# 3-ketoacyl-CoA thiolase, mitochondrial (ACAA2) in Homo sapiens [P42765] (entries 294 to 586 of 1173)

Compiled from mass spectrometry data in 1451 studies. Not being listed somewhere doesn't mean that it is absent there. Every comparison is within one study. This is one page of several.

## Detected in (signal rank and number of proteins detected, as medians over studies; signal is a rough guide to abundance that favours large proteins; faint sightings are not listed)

  stem cell-derived cerebral organoids	no. 640 of 5600 (1 study)
  SIG-M5 cells	no. 650 of 5800 (1 study)
  muscle-tendon tissue	no. 470 of 3000 (1 study)
  Calu-3 cells (Homo sapiens with Severe acute respiratory syndrome coronavirus 2)	no. 740 of 7400 (4 studies, 200 to 800)
  HAP1 cells	no. 720 of 7000 (12 studies, middle half 610 to 900)
  SK-MEL-28 cells	no. 720 of 7000 (2 studies, 450 to 1000)
  urothelial tumoroids	no. 540 of 3800 (1 study)
  bladder cancer cell lines	no. 610 of 4900 (1 study)
  PEO1 cells	no. 690 of 6300 (1 study)
  duodenum	no. 320 of 1300 (2 studies, 220 to 410)
  Hep3B2.1-7 cells	no. 710 of 6600 (1 study)
  kidney tubular epithelial cells	no. 840 of 9200 (1 study)
  bone marrow	no. 540 of 3800 (2 studies, 390 to 690)
  bone marrow stromal stem cells	no. 530 of 3700 (1 study)
  C3A cells	no. 520 of 3400 (1 study)
  iPSC-derived endothelial cells	no. 720 of 6700 (1 study)
  JHOC-5 cells	no. 730 of 6900 (2 studies, 610 to 850)
  differentiated SH-SY5Y cells	no. 320 of 1300 (1 study)
  MKN cells	no. 420 of 2200 (1 study)
  SD-1 cells	no. 670 of 5700 (1 study)
  Hs 578T cells	no. 670 of 5600 (2 studies, 220 to 1100)
  HCCLM3 cells	no. 680 of 5800 (1 study)
  ventricular zone	no. 450 of 2600 (1 study)
  gingival fibroblasts (Homo sapiens with Human alphaherpesvirus 1)	no. 640 of 5200 (1 study)
  SEM cells	no. 810 of 8100 (1 study)
  SW1463 cells	no. 830 of 8600 (1 study)
  143B cells	no. 600 of 4500 (1 study)
  tumor	no. 710 of 6200 (1 study)
  HSB-2 cells	no. 520 of 3300 (1 study)
  cytotrophoblast progenitor cells	no. 490 of 2900 (1 study)
  NB4 cells	no. 630 of 4900 (2 studies, 380 to 890)
  cancer cell lines	no. 750 of 6900 (2 studies, 690 to 820)
  skin fibroblasts	no. 580 of 4100 (9 studies, middle half 430 to 1100)
  OCI-Ly1 cells	no. 810 of 7900 (1 study)
  NCI-H1975 cells	no. 670 of 5500 (2 studies, 540 to 800)
  Kasumi-1 cells	no. 610 of 4500 (3 studies, 350 to 620)
  melanoma	no. 710 of 6100 (2 studies, 660 to 770)
  lung	no. 530 of 3400 (9 studies, middle half 510 to 620)
  hESC-derived organoids	no. 780 of 7200 (1 study)
  OCI-AML3 cells	no. 600 of 4300 (3 studies, 500 to 830)
  MM.1S cells	no. 690 of 5600 (8 studies, middle half 480 to 1000)
  intermediate monocytes	no. 590 of 4100 (1 study)
  glioblastoma tumor	no. 520 of 3100 (1 study)
  SUM159PT cells	no. 690 of 5600 (6 studies, 320 to 2500)
  placental villi	no. 530 of 3200 (1 study)
  lymphoblastoid cells	no. 560 of 3600 (2 studies, 490 to 620)
  pluripotent stem cells	no. 700 of 5600 (1 study)
  nasal mucosa	no. 590 of 4000 (1 study)
  MRC-5 cells (Homo sapiens with Simian adenovirus Y25 with Severe acute respiratory syndrome coronavirus 2)	no. 720 of 5900 (1 study)
  MRC-5 cells	no. 720 of 5900 (1 study)
  cerebral organoids	no. 690 of 5400 (9 studies, middle half 540 to 890)
  MDA-MB-435 cells	no. 420 of 2000 (1 study)
  ARPE-19 cells	no. 760 of 6600 (2 studies, 550 to 980)
  CHLA-266 cells	no. 490 of 2700 (1 study)
  macrophages	no. 570 of 3600 (2 studies, 250 to 890)
  cortical organoids	no. 660 of 4900 (4 studies, 370 to 1500)
  MOLT-16 cells	no. 550 of 3400 (1 study)
  ovarian tumor	no. 810 of 7300 (3 studies, 560 to 1500)
  midbrain organoids	no. 750 of 6300 (1 study)
  HFFF-TERT fibroblasts (Homo sapiens with Human betaherpesvirus 5)	no. 800 of 7000 (2 studies, 740 to 850)
  glomeruli	no. 600 of 3800 (2 studies, 290 to 900)
  embryonic stem cells	no. 810 of 7100 (6 studies, 340 to 1800)
  liver sinusoidal endothelial cells	no. 800 of 6800 (1 study)
  SNU-387 cells	no. 770 of 6300 (2 studies, 680 to 870)
  iPSC-derived astrocytes (Homo sapiens with JC polyomavirus)	no. 850 of 7600 (1 study)
  mesenchymal stem cells	no. 680 of 4800 (4 studies, 310 to 860)
  bone marrow reticulocytes	no. 410 of 1700 (1 study)
  ovarian carcinoma	no. 660 of 4400 (1 study)
  OVSAHO cells	no. 700 of 5000 (1 study)
  substantia nigra	no. 690 of 4800 (3 studies, 530 to 900)
  U937 cells	no. 730 of 5400 (6 studies, 77 to 1000)
  giant cell tumor of bone cells	no. 840 of 7000 (1 study)
  temporal cortex	no. 690 of 4800 (2 studies, 670 to 720)
  MIA PaCa-2 cells	no. 720 of 5100 (13 studies, middle half 370 to 820)
  pelvis	no. 740 of 5400 (1 study)
  293T cells (Homo sapiens with Severe acute respiratory syndrome coronavirus 2)	no. 870 of 7600 (1 study)
  NCI-H2030 cells	no. 760 of 5600 (2 studies, 560 to 960)
  neuroblastoma cells	no. 520 of 2700 (2 studies, 230 to 820)
  gastric tumor tissue	no. 390 of 1500 (1 study)
  iris	no. 530 of 2800 (1 study)
  low-grade serous ovarian carcinoma cell lines	no. 760 of 5500 (1 study)
  NT2 cells	no. 800 of 6100 (2 studies, 650 to 950)
  mesangial cells	no. 850 of 6800 (1 study)
  chorionic villi	no. 280 of 770 (1 study)
  KMS-34 cells	no. 700 of 4700 (1 study)
  HFF-1 cells (Homo sapiens with Human betaherpesvirus 5)	no. 730 of 5100 (1 study)
  NLF cells	no. 620 of 3600 (1 study)
  skin	no. 600 of 3400 (10 studies, middle half 450 to 960)
  H4 neuroglioma cells	no. 610 of 3500 (1 study)
  RKO cells	no. 780 of 5600 (8 studies, middle half 610 to 960)
  stem cell-derived islets	no. 710 of 4700 (1 study)
  naive B cells	no. 600 of 3300 (2 studies, 440 to 760)
  metastatic tumor	no. 480 of 2100 (1 study)
  SKM-1 cells	no. 810 of 6000 (1 study)
  A549 cells	no. 820 of 6200 (32 studies, middle half 660 to 1100)
  cardiac microtissue	no. 610 of 3300 (1 study)
  iPS cells	no. 660 of 3800 (4 studies, 500 to 730)
  white matter	no. 540 of 2600 (5 studies, 320 to 840)
  brain	no. 730 of 4700 (5 studies, 560 to 1200)
  HUVEC	no. 850 of 6300 (6 studies, 700 to 1500)
  Burkitt lymphoma tumor	no. 750 of 4900 (1 study)
  UMRC-2 cells	no. 530 of 2400 (1 study)
  astrocytes	no. 680 of 4000 (3 studies, 370 to 1200)
  entorhinal cortex	no. 750 of 4800 (1 study)
  H9 embryonic stem cells	no. 730 of 4600 (1 study)
  iPSC-derived skeletal muscle cells	no. 370 of 1200 (1 study)
  coronary artery endothelial cells	no. 680 of 3900 (4 studies, 640 to 720)
  OCI-AML5 cells	no. 840 of 5900 (1 study)
  testis	no. 680 of 3900 (2 studies, 230 to 1100)
  Mono-Mac-6 cells	no. 840 of 6000 (1 study)
  CaOV3 cells	no. 780 of 5000 (1 study)
  brainstem	no. 690 of 4000 (1 study)
  451Lu cells	no. 690 of 4000 (1 study)
  SK-N-BE(2) cells	no. 890 of 6600 (2 studies, 830 to 950)
  amygdala	no. 460 of 1700 (1 study)
  luminal progenitor cells	no. 840 of 5800 (1 study)
  U2OS cells	no. 770 of 4800 (20 studies, middle half 550 to 1100)
  HPAC cells	no. 540 of 2400 (3 studies, 500 to 810)
  SU.86.86 cells	no. 990 of 7900 (1 study)
  pancreatic β-like cell spheroids	no. 540 of 2400 (1 study)
  osteoblasts	no. 940 of 7100 (1 study)
  HPAF-II cells	no. 580 of 2700 (3 studies, 520 to 850)
  SNU-C5 cells (Homo sapiens with Escherichia coli)	no. 1100 of 9100 (1 study)
  gingival epithelial cells	no. 380 of 1100 (1 study)
  perirhinal cortex	no. 790 of 4900 (1 study)
  HMEC-1 cells	no. 650 of 3300 (1 study)
  cerebellum	no. 690 of 3700 (5 studies, 440 to 1300)
  Huh-7 Lunet cells	no. 590 of 2700 (1 study)
  1321N1 cells	no. 1200 of 11000 (1 study)
  RD cells (Homo sapiens with Enterovirus A71)	no. 580 of 2600 (1 study)
  OCI cells	no. 610 of 2900 (1 study)
  diffuse intrinsic pontine glioma cells	no. 580 of 2600 (1 study)
  thrombus	no. 550 of 2300 (1 study)
  pancreatic tumor stroma	no. 500 of 1900 (1 study)
  MDA-MB-468 cells	no. 860 of 5600 (5 studies, 340 to 1100)
  cardiac endothelial cells	no. 1100 of 8400 (1 study)
  Purkinje cells	no. 670 of 3400 (1 study)
  C1R cells	no. 550 of 2200 (1 study)
  RMG-1 cells	no. 580 of 2500 (1 study)
  iPSC-derived cardiomyocyte differentiation culture	no. 770 of 4400 (1 study)
  OCI-AML2 cells	no. 840 of 5200 (2 studies, 620 to 1100)
  breast tumor	no. 750 of 4100 (7 studies, 290 to 1300)
  SW480 cells	no. 960 of 6700 (8 studies, middle half 620 to 1300)
  SUIT-2.028 cells	no. 490 of 1700 (1 study)
  placenta barrier model	no. 980 of 7000 (1 study)
  trophectoderm-like cells	no. 1100 of 8600 (1 study)
  SNU-C5 cells	no. 1000 of 8000 (1 study)
  endothelial cells	no. 780 of 4300 (1 study)
  MNT-1 cells	no. 900 of 5800 (2 studies, 600 to 1200)
  kidney endothelial cells	no. 1100 of 8500 (1 study)
  COR-L24 cells	no. 1100 of 8500 (1 study)
  A549 cells (Homo sapiens with Influenza B virus)	no. 870 of 5300 (1 study)
  Ramos cells	no. 800 of 4500 (5 studies, 540 to 1300)
  KM12 cells	no. 780 of 4300 (1 study)
  HFFF-TERT fibroblasts	no. 990 of 6900 (2 studies, 660 to 1300)
  SW620 cells	no. 970 of 6500 (5 studies, 650 to 1200)
  lymph node perfusate	no. 460 of 1500 (1 study)
  type 2 skeletal muscle fibers	no. 520 of 1900 (1 study)
  AsPC-1 cells	no. 760 of 4000 (3 studies, 500 to 920)
  teratoma	no. 710 of 3400 (1 study)
  IMR-90 cells	no. 1000 of 7500 (1 study)
  liver endothelial cells	no. 1100 of 8400 (1 study)
  NCI-H23 cells	no. 950 of 6100 (2 studies, 380 to 1500)
  Tig120 fibroblasts	no. 720 of 3500 (1 study)
  dermal fibroblasts	no. 890 of 5300 (10 studies, middle half 650 to 1100)
  lung endothelial cells	no. 1100 of 8500 (1 study)
  mammary gland	no. 380 of 950 (1 study)
  cerebral cortex	no. 910 of 5500 (5 studies, 590 to 1100)
  HEK293A cells	no. 820 of 4400 (1 study)
  lentoid bodies	no. 1200 of 8700 (1 study)
  iPSC-derived neurons	no. 1000 of 6800 (6 studies, 410 to 1600)
  LUHMES cells	no. 860 of 4700 (2 studies, 660 to 1000)
  dental pulp stem cells	no. 820 of 4400 (1 study)
  SeAx cells	no. 740 of 3500 (1 study)
  HEK293 cells	no. 970 of 5900 (49 studies, middle half 720 to 1400)
  synovial fibroblasts	no. 800 of 4100 (2 studies, 340 to 1300)
  ChiPS4 cells	no. 780 of 3900 (1 study)
  aortic valve	no. 780 of 3800 (1 study)
  cartilage chondrocytes	no. 710 of 3100 (1 study)
  HD-MB03 cells	no. 850 of 4300 (2 studies, 730 to 960)
  bone marrow stromal cells	no. 680 of 2800 (2 studies, 620 to 750)
  fibroblastic foci	no. 580 of 2000 (2 studies, 490 to 670)
  esophagus	no. 880 of 4600 (4 studies, 670 to 1500)
  HFFF-TERT fibroblasts (Homo sapiens with Vaccinia virus)	no. 1100 of 6900 (2 studies, 660 to 1500)
  LX-2 cells	no. 1100 of 7300 (2 studies, 800 to 1400)
  hippocampus	no. 840 of 4100 (4 studies, 590 to 1100)
  A549 cells (Homo sapiens with Severe acute respiratory syndrome coronavirus 2)	no. 830 of 4100 (4 studies, 670 to 1200)
  RPTEC/TERT1 cells	no. 750 of 3300 (2 studies, 640 to 860)
  MM6 cells	no. 1000 of 5900 (1 study)
  H4 cells	no. 930 of 5100 (1 study)
  BE(2)-C cells	no. 970 of 5400 (2 studies, 770 to 1200)
  epithelium overlying fibroblastic foci	no. 660 of 2500 (1 study)
  OPM-2 cells	no. 1200 of 8100 (1 study)
  brainstem organoids	no. 720 of 3000 (1 study)
  BT-20 cells	no. 1000 of 6000 (2 studies, 990 to 1000)
  iPSC-derived myoblasts	no. 990 of 5700 (1 study)
  MFM223 and MDA-MB-231 cells	no. 1100 of 6900 (1 study)
  cortical plate	no. 670 of 2600 (1 study)
  blood outgrowth endothelial cells	no. 1200 of 8300 (1 study)
  osteosarcoma cells	no. 1100 of 7100 (1 study)
  neural progenitor cells	no. 1100 of 6500 (4 studies, 1000 to 1200)
  thyroid	no. 590 of 1900 (3 studies, 500 to 640)
  bile	no. 600 of 2000 (2 studies, 350 to 860)
  H460 cells	no. 930 of 4800 (2 studies, 800 to 1100)
  mitral valve	no. 740 of 3000 (1 study)
  internal thoracic artery endothelial cells	no. 740 of 3000 (1 study)
  trigeminal ganglion	no. 650 of 2300 (1 study)
  aortic endothelial cells	no. 1100 of 6100 (2 studies, 900 to 1200)
  A2780 cells	no. 1100 of 6100 (4 studies, 230 to 1500)
  sputum	no. 690 of 2600 (1 study)
  glioblastoma cells	no. 820 of 3600 (7 studies, 390 to 3000)
  skull	no. 890 of 4200 (2 studies, 550 to 1200)
  3D bone model	no. 790 of 3300 (1 study)
  ML-2 cells	no. 1000 of 5800 (1 study)
  MV4-11 cells	no. 1100 of 6300 (6 studies, 630 to 1500)
  mature scar	no. 520 of 1400 (1 study)
  pleura	no. 1000 of 5500 (1 study)
  HEK293 Flp-In cells	no. 1300 of 8400 (1 study)
  LPS141 cells	no. 1100 of 6600 (1 study)
  glomerulus	no. 570 of 1600 (6 studies, 130 to 900)
  sperm	no. 710 of 2600 (9 studies, middle half 680 to 960)
  293T cells	no. 1000 of 5400 (2 studies, 880 to 1200)
  lung microvascular endothelial cells	no. 950 of 4600 (1 study)
  gastric tumor tissue immune cells	no. 570 of 1600 (1 study)
  HGEK-16 gingival keratinocytes (Homo sapiens with Aggregatibacter aphrophilus)	no. 810 of 3300 (1 study)
  HGEK-16 gingival keratinocytes (Homo sapiens with Aggregatibacter actinomycetemcomitans)	no. 810 of 3300 (1 study)
  HK-2 cells	no. 970 of 4600 (2 studies, 420 to 1500)
  circulating osteoprogenitor cells	no. 760 of 2900 (1 study)
  decidua	no. 620 of 1900 (1 study)
  THP-1 cells	no. 970 of 4600 (18 studies, middle half 830 to 1300)
  NCH82 cells	no. 730 of 2600 (1 study)
  KG-1a cells	no. 1100 of 6000 (1 study)
  frontal lobe	no. 790 of 3000 (1 study)
  B cells	no. 780 of 2900 (3 studies, 450 to 860)
  urinary bladder	no. 800 of 3100 (2 studies, 730 to 880)
  DKFZ-BT40 cells	no. 1100 of 5600 (1 study)
  brain endothelial cells	no. 1400 of 8500 (1 study)
  Caki-2 cells	no. 840 of 3300 (1 study)
  Panc-1 cells	no. 1100 of 5600 (8 studies, middle half 900 to 1300)
  umbilical cord blood	no. 690 of 2200 (1 study)
  THP-1 macrophages	no. 1000 of 4800 (9 studies, middle half 460 to 1300)
  myoblasts	no. 760 of 2700 (2 studies, 480 to 1000)
  anterior lens capsule	no. 1100 of 5500 (1 study)
  dermal lymphatic endothelial cells	no. 1000 of 4600 (1 study)
  IMR-32 cells	no. 850 of 3200 (1 study)
  hematopoietic stem cells	no. 890 of 3500 (1 study)
  EOL-1 cells	no. 1200 of 5900 (1 study)
  dermis	no. 640 of 1800 (2 studies, 490 to 800)
  intestine	no. 740 of 2400 (2 studies, 660 to 830)
  SK-N-BE(2) cells (Homo sapiens with Human alphaherpesvirus 3)	no. 1100 of 5600 (1 study)
  honeycomb cyst airway	no. 920 of 3500 (1 study)
  OE33 cells	no. 1000 of 4600 (2 studies, 870 to 1200)
  SW480 and SW620 cells	no. 940 of 3700 (1 study)
  hippocampal graft (Homo sapiens with Mus musculus)	no. 1400 of 7600 (1 study)
  iPSC-derived cortical neurons	no. 1100 of 5500 (2 studies, 890 to 1400)
  neural stem cells	no. 1400 of 8400 (2 studies, 1100 to 1800)
  olfactory mucosa	no. 900 of 3300 (1 study)
  VCaP cells	no. 1200 of 6300 (2 studies, 1100 to 1400)
  DAOY cells	no. 1200 of 5900 (2 studies, 1100 to 1300)
  BT-549 cells	no. 1200 of 5900 (4 studies, 770 to 1400)
  thymus	no. 870 of 3100 (1 study)
  BT40 cells	no. 1100 of 4600 (1 study)
  SK-MEL-2 cells	no. 1300 of 6600 (1 study)
  cardiac fibroblasts	no. 890 of 3200 (2 studies, 580 to 1200)
  HGEK-16 gingival keratinocytes (Homo sapiens with Aggregatibacter aphrophilus with Aggregatibacter actinomycetemcomitans)	no. 910 of 3300 (1 study)
  fibroblasts (Homo sapiens with human cytomegalovirus)	no. 1300 of 6600 (1 study)
  fibroblasts (Homo sapiens with Murine respirovirus)	no. 1400 of 7300 (1 study)
  CA1 region of hippocampus	no. 1200 of 5300 (1 study)
  SUIT-2 cells	no. 760 of 2300 (2 studies, 720 to 810)
  prostate tumor orthograft (Homo sapiens with Mus musculus)	no. 890 of 3100 (1 study)
  imBMEP-A cells	no. 950 of 3500 (1 study)
  prostate	no. 820 of 2500 (3 studies, 240 to 1200)
  pancreatic stellate cells	no. 830 of 2600 (2 studies, 580 to 1100)
  JSQ-3 cells	no. 930 of 3300 (1 study)
  GAMG cells	no. 1400 of 7000 (2 studies, 1200 to 1500)
  HGEK-16 gingival keratinocytes	no. 910 of 3100 (1 study)
  surgical drain fluid	no. 670 of 1700 (1 study)
  MCF-7 cells	no. 1100 of 4400 (32 studies, middle half 630 to 1300)
  double-positive cells	no. 1300 of 5800 (1 study)
  T24 cells	no. 1500 of 7700 (2 studies, 920 to 2000)
  medulla oblongata	no. 900 of 2900 (1 study)
  iPSC-derived midbrain dopaminergic neurons	no. 1400 of 6800 (2 studies, 1300 to 1400)
  KGN cells	no. 1100 of 4100 (3 studies, 630 to 1400)
  Flp-In 293 cells	no. 1500 of 7700 (1 study)
  PANC-1 and stellate cell co-culture	no. 780 of 2200 (1 study)
  bone marrow mesenchymal stem cells	no. 1100 of 4000 (3 studies, 470 to 1600)
  adipose-derived stem cells	no. 930 of 3100 (1 study)
  PL-21 cells	no. 1300 of 5700 (1 study)
  epithelial cells	no. 900 of 2900 (1 study)
  pancreatic ductal adenocarcinoma cells	no. 640 of 1400 (1 study)
  OVCAR-3 cells	no. 1500 of 7300 (3 studies, 840 to 2100)
  dentate gyrus	no. 1200 of 4900 (1 study)
  pancreatic stroma	no. 760 of 2000 (1 study)